Schizosaccharomyces pombe tra1 SAGA complex/NuA4 acetyltransferase complex subunit Tra1

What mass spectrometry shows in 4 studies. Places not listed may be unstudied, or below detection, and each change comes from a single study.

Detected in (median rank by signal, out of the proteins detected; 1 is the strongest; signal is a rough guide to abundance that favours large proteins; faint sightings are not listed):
* cultured cells | #1300 of 3000 (2 studies, 1100 to 1500)

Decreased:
* phosphate-free medium for 24 h vs before starvation, in Schizosaccharomyces pombe whole-cell lysates: 1.7×

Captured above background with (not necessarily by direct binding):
* Hap2-GFP pull-down vs untagged control, in anti-GFP pull-downs from fission yeast cells: quantified only in Hap2-GFP bait (n=3)
* Ino80-3HA pull-down vs untagged control, in anti-HA pull-downs from fission yeast cells: quantified only in Ino80-HA bait (n=3)